# Homo sapiens CP (Ceruloplasmin) [P00450] (entries 1 to 270 of 540)

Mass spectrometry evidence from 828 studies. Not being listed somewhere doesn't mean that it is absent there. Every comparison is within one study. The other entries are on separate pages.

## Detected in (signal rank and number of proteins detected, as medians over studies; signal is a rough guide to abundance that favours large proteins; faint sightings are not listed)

  lymph node perfusate | no. 13 of 1500 (1 study)
  bronchoalveolar lavage fluid | no. 25 of 1800 (5 studies, 7 to 240)
  amniotic fluid cells | no. 26 of 1800 (3 studies, 24 to 1700)
  aqueous humor | no. 17 of 700 (7 studies, 11 to 22)
  wound fluid | no. 18 of 750 (1 study)
  mitral valve | no. 38 of 3000 (1 study)
  mural thrombus | no. 30 of 1700 (1 study)
  surgical drain fluid | no. 30 of 1700 (1 study)
  tear fluid and conjunctival cells | no. 27 of 1100 (1 study)
  cerebrospinal fluid (Homo sapiens with Streptococcus pneumoniae) | no. 11 of 160 (1 study)
  exhaled breath condensate (Homo sapiens with Mycobacterium tuberculosis) | no. 14 of 240 (1 study)
  cerebrospinal fluid | no. 24 of 680 (34 studies, middle half 17 to 44)
  exhaled breath condensate | no. 15 of 270 (1 study)
  sonicate fluid | no. 40 of 1900 (2 studies, 34 to 45)
  pleura | no. 72 of 5500 (1 study)
  follicular fluid | no. 24 of 590 (2 studies, 17 to 31)
  synovial fluid | no. 18 of 310 (3 studies, 12 to 38)
  uterine fluid | no. 51 of 2400 (1 study)
  NP/inner annulus fibrosus | no. 33 of 990 (1 study)
  drain fluid | no. 41 of 1500 (1 study)
  bronchoalveolar lavage fluid (Homo sapiens with Severe acute respiratory syndrome coronavirus 2) | no. 29 of 720 (1 study)
  vitreous humor | no. 27 of 600 (4 studies, 15 to 67)
  inner annulus fibrosus | no. 35 of 970 (1 study)
  blood | no. 37 of 950 (3 studies, 22 to 540)
  sputum | no. 45 of 1400 (4 studies, 22 to 140)
  nucleus pulposus | no. 35 of 830 (1 study)
  mammary gland | no. 38 of 950 (1 study)
  breast | no. 62 of 2300 (6 studies, 44 to 260)
  aortic valve | no. 80 of 3800 (1 study)
  blood serum | no. 24 of 310 (37 studies, middle half 18 to 32)
  gingival crevicular fluid | no. 41 of 880 (1 study)
  metastatic pancreatic ductal adenocarcinoma tumor | no. 120 of 7000 (1 study)
  iris | no. 76 of 2800 (1 study)
  cord blood plasma | no. 18 of 150 (1 study)
  synovial membrane | no. 130 of 7000 (1 study)
  tear fluid | no. 72 of 2100 (8 studies, middle half 52 to 85)
  blood plasma (Homo sapiens with Severe acute respiratory syndrome coronavirus 2) | no. 27 of 290 (1 study)
  ovarian carcinoma | no. 100 of 4400 (1 study)
  blood plasma | no. 29 of 310 (82 studies, middle half 21 to 37)
  bile | no. 74 of 2000 (2 studies, 37 to 110)
  ocular surface | no. 67 of 1600 (1 study)
  nasal secretions | no. 66 of 1400 (1 study)
  carotid atherosclerotic plaque | no. 98 of 3000 (2 studies, 79 to 120)
  gingival crevicular fluid (Homo sapiens with microbial community) | no. 89 of 2500 (1 study)
  intervertebral disc (Homo sapiens with Mycobacterium tuberculosis) | no. 71 of 1400 (1 study)
  cerebral thrombus | no. 44 of 530 (1 study)
  outer annulus fibrosus | no. 78 of 1500 (1 study)
  seroma fluid | no. 32 of 210 (1 study)
  skull | no. 150 of 4200 (2 studies, 71 to 230)
  lymph node | no. 100 of 2000 (1 study)
  pancreatic tumor | no. 160 of 5100 (4 studies, 120 to 350)
  dental pulp | no. 68 of 870 (1 study)
  decidua | no. 100 of 1900 (1 study)
  colon submucosa/wall | no. 130 of 3000 (1 study)
  intervertebral disc | no. 88 of 1400 (1 study)
  meninges | no. 120 of 2800 (2 studies, 63 to 190)
  platelet-rich fibrin | no. 33 of 180 (1 study)
  kidney perfusate | no. 44 of 310 (1 study)
  ECRF24 cells | no. 140 of 3300 (1 study)
  carotid artery | no. 87 of 1200 (2 studies, 74 to 100)
  visceral adipose tissue | no. 120 of 2300 (3 studies, 42 to 180)
  colon mucosa | no. 150 of 3700 (4 studies, 120 to 270)
  pancreatic tumor stroma | no. 110 of 1900 (1 study)
  olfactory mucosa | no. 150 of 3300 (1 study)
  liver metastasis | no. 220 of 7000 (1 study)
  right atrium | no. 190 of 5200 (2 studies, 170 to 210)
  coronary artery | no. 80 of 880 (1 study)
  seminal vesicle | no. 120 of 1800 (1 study)
  IVF culture medium | no. 26 of 88 (1 study)
  epiretinal membrane | no. 95 of 1200 (1 study)
  metastatic tumor | no. 130 of 2100 (1 study)
  liver perfusate | no. 37 of 170 (1 study)
  paraganglioma | no. 170 of 3500 (1 study)
  anus | no. 140 of 2600 (1 study)
  infrarenal aorta | no. 140 of 2300 (1 study)
  urine | no. 80 of 700 (16 studies, middle half 56 to 160)
  left atrium | no. 220 of 5300 (1 study)
  trigeminal ganglion | no. 150 of 2300 (1 study)
  dental calculus (microbial community with Homo sapiens) | no. 28 of 78 (3 studies)
  dermis | no. 140 of 1800 (2 studies, 97 to 180)
  anterior lens capsule | no. 240 of 5500 (1 study)
  lymph | no. 52 of 250 (1 study)
  kidney tubulointerstitium | no. 280 of 6800 (1 study)
  left atrial appendage | no. 160 of 2200 (1 study)
  skin | no. 200 of 2900 (13 studies, middle half 100 to 380)
  urinary bladder | no. 210 of 3100 (2 studies, 200 to 210)
  vagina (microbial community with Homo sapiens) | no. 87 of 520 (1 study)
  vertebra | no. 300 of 5700 (1 study)
  lung | no. 220 of 3100 (11 studies, middle half 120 to 320)
  sural nerve | no. 120 of 920 (1 study)
  femoral artery | no. 250 of 3600 (1 study)
  pancreatic stroma | no. 190 of 2000 (1 study)
  thoracic aorta | no. 350 of 6800 (1 study)
  feces | no. 100 of 610 (1 study)
  glomeruli | no. 260 of 3800 (2 studies, 200 to 330)
  lung tumor | no. 300 of 4700 (5 studies, 74 to 1300)
  articular cartilage | no. 270 of 3800 (2 studies, 180 to 360)
  ovarian tumor | no. 380 of 7300 (3 studies, 120 to 470)
  pancreatic neuroendocrine neoplasm | no. 380 of 7000 (1 study)
  subcutaneous adipose tissue | no. 250 of 3100 (4 studies, 60 to 400)
  dermal interstitial fluid | no. 170 of 1300 (1 study)
  appendix | no. 210 of 2000 (1 study)
  peritoneum | no. 85 of 320 (1 study)
  peripheral nerve | no. 100 of 450 (1 study)
  thrombus | no. 200 of 1800 (2 studies, 130 to 280)
  adrenal gland | no. 380 of 6300 (3 studies, 280 to 870)
  vertebral bone marrow | no. 140 of 760 (1 study)
  saliva | no. 130 of 640 (14 studies, middle half 100 to 170)
  tumor interstitial fluid | no. 190 of 1400 (2 studies, 120 to 260)
  pancreatic β-like cell spheroids | no. 250 of 2400 (1 study)
  chorionic villi | no. 180 of 1100 (2 studies, 160 to 190)
  placenta | no. 210 of 1600 (3 studies, 180 to 420)
  pelvis | no. 390 of 5400 (1 study)
  craniopharyngioma | no. 320 of 3600 (1 study)
  abdominal aorta | no. 130 of 600 (1 study)
  teratoma | no. 320 of 3400 (1 study)
  muscle-tendon tissue | no. 310 of 3000 (1 study)
  thyroid gland | no. 370 of 4100 (2 studies, 130 to 610)
  adrenal medulla | no. 280 of 2400 (1 study)
  uterosacral ligament | no. 180 of 870 (1 study)
  inner limiting membrane | no. 160 of 670 (1 study)
  left ventricle | no. 430 of 5000 (5 studies, 390 to 570)
  colon | no. 400 of 4300 (9 studies, middle half 200 to 980)
  honeycomb cyst airway | no. 360 of 3500 (1 study)
  prostate | no. 310 of 2500 (5 studies, 180 to 3100)
  ileum | no. 370 of 3500 (1 study)
  bile duct | no. 330 of 2800 (2 studies, 220 to 440)
  upper respiratory tract swabs (Homo sapiens with Severe acute respiratory syndrome coronavirus 2) | no. 220 of 1200 (1 study)
  nasal mucosa | no. 310 of 2400 (2 studies, 220 to 400)
  thyroid | no. 280 of 1900 (3 studies, 210 to 380)
  jaw bone | no. 88 of 190 (1 study)
  cervix | no. 140 of 460 (1 study)
  right ventricle myocardium | no. 340 of 2600 (1 study)
  myocardium | no. 360 of 2800 (1 study)
  pancreatic tumor epithelium | no. 380 of 3200 (1 study)
  endometrium | no. 440 of 4000 (1 study)
  breast milk | no. 160 of 460 (1 study)
  medulloblastoma | no. 670 of 7700 (2 studies, 300 to 1000)
  meningioma | no. 250 of 1100 (3 studies, 240 to 400)
  melanoma | no. 610 of 6100 (2 studies, 480 to 750)
  RMG-1 cells | no. 400 of 2500 (1 study)
  tumor | no. 640 of 6200 (1 study)
  vestibular schwannoma | no. 190 of 530 (1 study)
  glioblastoma tumor | no. 480 of 3100 (1 study)
  vertebral bone | no. 170 of 360 (1 study)
  arterial media | no. 230 of 670 (1 study)
  right atrial appendage | no. 580 of 3900 (1 study)
  heart left ventricle | no. 520 of 3100 (5 studies, 410 to 560)
  liver | no. 640 of 4700 (21 studies, middle half 440 to 800)
  embryo | no. 330 of 1200 (1 study)
  kidney stone | no. 190 of 400 (1 study)
  ovary | no. 570 of 3600 (2 studies, 81 to 1100)
  feces (microbial community with Homo sapiens) | no. 380 of 1600 (1 study)
  red blood cells | no. 300 of 930 (1 study)
  oral squamous cell carcinoma | no. 660 of 4600 (1 study)
  amnion | no. 450 of 2100 (1 study)
  fibroblastic foci | no. 440 of 2000 (2 studies, 380 to 500)
  esophagus | no. 580 of 3400 (5 studies, 310 to 910)
  glioblastoma | no. 800 of 6400 (5 studies, 230 to 6200)
  head and neck squamous cell carcinoma tumor | no. 980 of 9200 (1 study)
  skeletal muscle interstitial fluid | no. 200 of 380 (1 study)
  colorectal tumor | no. 670 of 4000 (5 studies, 170 to 1000)
  kidney cortex | no. 720 of 4600 (2 studies, 700 to 750)
  semen | no. 290 of 720 (1 study)
  nasal epithelium ALI culture | no. 700 of 4300 (1 study)
  white matter | no. 650 of 3600 (3 studies, 540 to 1500)
  epithelium overlying fibroblastic foci | no. 550 of 2500 (1 study)
  Burkitt lymphoma tumor | no. 760 of 4900 (1 study)
  saliva (microbial community with Homo sapiens) | no. 400 of 1200 (2 studies, 190 to 610)
  lens | no. 350 of 980 (1 study)
  tonsil | no. 690 of 3600 (2 studies, 100 to 1300)
  medulloblastoma tumor | no. 1100 of 8300 (1 study)
  retina | no. 770 of 4100 (2 studies, 670 to 870)
  skull bone marrow | no. 800 of 4300 (1 study)
  glomerulus | no. 520 of 1800 (5 studies, 330 to 610)
  cardiac microtissue | no. 700 of 3300 (1 study)
  breast tumor | no. 700 of 3100 (8 studies, middle half 540 to 830)
  heart | no. 830 of 4200 (3 studies, 360 to 1000)
  endometrial organoids | no. 430 of 1100 (1 study)
  maternal-fetal contact region | no. 460 of 1200 (1 study)
  liver spheroids | no. 820 of 3700 (2 studies, 820 to 830)
  nasal epithelium ALI culture (Homo sapiens with Severe acute respiratory syndrome coronavirus 2) | no. 940 of 4300 (1 study)
  mature scar | no. 540 of 1400 (1 study)
  gingiva | no. 560 of 1400 (1 study)
  pelvis bone marrow | no. 1200 of 5500 (1 study)
  lung adenocarcinoma cells | no. 1200 of 5600 (3 studies, 250 to 3600)
  bronchial epithelial cells | no. 950 of 3700 (1 study)
  exocrine pancreas parenchyma | no. 780 of 2500 (1 study)
  primary hepatocytes | no. 1200 of 5400 (2 studies, 960 to 1400)
  soleus muscle | no. 1100 of 4700 (2 studies)
  oral squamous cell carcinoma tissue | no. 670 of 1700 (1 study)
  platelets | no. 940 of 3300 (4 studies, 320 to 1500)
  spleen | no. 930 of 3200 (1 study)
  occipital artery | no. 1100 of 4200 (1 study)
  skeletal muscle | no. 760 of 2100 (16 studies, middle half 500 to 1100)
  melanoma tumor | no. 860 of 2700 (1 study)
  oocytes | no. 720 of 1900 (1 study)
  skeletal muscle fibers | no. 820 of 2400 (5 studies, 570 to 1500)
  distal colon | no. 660 of 1600 (1 study)
  ascending colon | no. 810 of 2300 (1 study)
  proximal colon | no. 670 of 1600 (1 study)
  vertebra bone marrow | no. 1300 of 5400 (1 study)
  retinal pigment epithelium | no. 1500 of 7100 (1 study)
  A-498 cells | no. 1600 of 7400 (1 study)
  left ventricle myocardium | no. 960 of 2700 (2 studies, 280 to 1600)
  temporal artery | no. 1200 of 4200 (1 study)
  brainstem | no. 1200 of 4000 (1 study)
  high-grade glioma | no. 1100 of 3500 (2 studies, 1100 to 1200)
  Ewing sarcoma xenograft tumors (Homo sapiens with Mus musculus) | no. 1400 of 5600 (1 study)
  kidney | no. 1100 of 3400 (6 studies, 280 to 1400)
  hepatocytes | no. 1100 of 3500 (7 studies, 580 to 1900)
  interventricular septum | no. 1400 of 5400 (1 study)
  intestine | no. 940 of 2400 (2 studies, 220 to 1700)
  stratum corneum | no. 1100 of 3500 (1 study)
  3D intestinal model | no. 630 of 1100 (1 study)
  RT-112 cells | no. 980 of 2600 (1 study)
  hepatocyte spheroids | no. 1100 of 3200 (3 studies, 890 to 1600)
  prostate tumor xenograft | no. 750 of 1500 (1 study)
  naive T cells | no. 1400 of 5400 (1 study)
  SK-OV-3 cells | no. 1100 of 3400 (2 studies, 650 to 1600)
  brain | no. 1300 of 4500 (4 studies, 890 to 2100)
  rectal cancer | no. 1300 of 4000 (1 study)
  monocyte-derived macrophages | no. 1300 of 4300 (5 studies, 730 to 3400)
  medulla oblongata | no. 1100 of 2900 (1 study)
  breast lobules | no. 620 of 900 (1 study)
  dental plaque (microbial community with Homo sapiens) | no. 1000 of 2500 (1 study)
  type 2 skeletal muscle fibers | no. 930 of 1900 (1 study)
  premotor cortex | no. 1300 of 3700 (1 study)
  olfactory bulb | no. 1200 of 3000 (2 studies, 920 to 1400)
  type 1 skeletal muscle fibers | no. 950 of 1900 (1 study)
  hippocampus | no. 1400 of 4200 (3 studies, 1200 to 2400)
  BT-20 cells | no. 2000 of 8100 (1 study)
  cerebellum | no. 1400 of 3700 (3 studies, 1200 to 1700)
  colorectal adenoma | no. 1600 of 5200 (2 studies, 1400 to 1800)
  terminal ileum | no. 880 of 1500 (1 study)
  blood platelets | no. 1300 of 3200 (3 studies, 560 to 1800)
  lung alveoli | no. 930 of 1700 (1 study)
  small airway | no. 1200 of 2600 (1 study)
  kidney tubules | no. 1600 of 5000 (1 study)
  pancreas | no. 1200 of 2600 (5 studies, 770 to 4000)
  alveoli | no. 870 of 1400 (1 study)
  cartilage chondrocytes | no. 1300 of 3100 (1 study)
  peripheral blood mononuclear cells | no. 1900 of 6300 (3 studies, 1100 to 3500)
  dorsolateral prefrontal cortex | no. 1300 of 2800 (1 study)
  iPSC-derived astrocytes | no. 2000 of 6800 (3 studies, 650 to 2800)
  jejunal mucosa | no. 1900 of 6400 (1 study)
  gastric tumor stroma | no. 960 of 1500 (1 study)
  cerebral cortex | no. 1900 of 5600 (3 studies, 1000 to 3000)
  sperm | no. 1300 of 2600 (3 studies, 1100 to 4800)
  Huh7 xenograft tumor (Homo sapiens with Mus musculus) | no. 1700 of 4400 (1 study)
  macrophages | no. 1600 of 3900 (1 study)
  CA1 region of hippocampus | no. 1900 of 5300 (1 study)
  parietal cortex | no. 1600 of 3700 (1 study)
  neutrophils | no. 1600 of 3900 (2 studies, 1200 to 2100)
  urothelial tumoroids | no. 1600 of 3800 (1 study)
  esophageal epithelium | no. 1300 of 2500 (1 study)
  WI-38 cells | no. 1300 of 2500 (1 study)
  prefrontal cortex | no. 1900 of 5100 (2 studies, 600 to 3300)
  urothelial tumor cells | no. 1600 of 3700 (1 study)
  KURAMOCHI cells | no. 1900 of 5100 (1 study)
  choroid plexus organoids | no. 2200 of 6300 (1 study)
  HepAD38 cells | no. 1800 of 4400 (1 study)
  frontal cortex | no. 1700 of 3700 (5 studies, 920 to 2200)
  HepG2 cells | no. 2600 of 7800 (9 studies, middle half 2100 to 4500)
  A549 cells (Homo sapiens with Simian adenovirus Y25 with Severe acute respiratory syndrome coronavirus 2) | no. 2400 of 6400 (1 study)
  testis | no. 1300 of 2000 (1 study)
  CFPAC-1 cells | no. 1400 of 2300 (1 study)
  Huh7 cells (Homo sapiens with SARS coronavirus) | no. 2400 of 6500 (1 study)
  pheochromocytoma cells | no. 1800 of 3600 (1 study)
  colorectal cancer organoids | no. 2500 of 6400 (1 study)